== Aedes aegypti Complex III subunit 9 (5570020) ==

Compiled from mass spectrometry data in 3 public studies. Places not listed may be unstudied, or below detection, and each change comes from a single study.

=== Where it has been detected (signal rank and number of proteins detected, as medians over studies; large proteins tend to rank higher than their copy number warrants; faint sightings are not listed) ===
midgut [rank 280 of 2900 (1 study)]
adult female [rank 220 of 450 (1 study)]
testis (Aedes aegypti with Wolbachia pipientis) [rank 940 of 2400 (1 study)]

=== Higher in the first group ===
whole fourth-instar larvae of Aedes aegypti Rockefeller strain | 10 mM hemin for 24 h vs untreated | quantified only in Larvae hemin (n=3)

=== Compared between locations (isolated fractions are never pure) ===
Aedes aegypti | early embryo vs testis | 3.4x lower (n=3)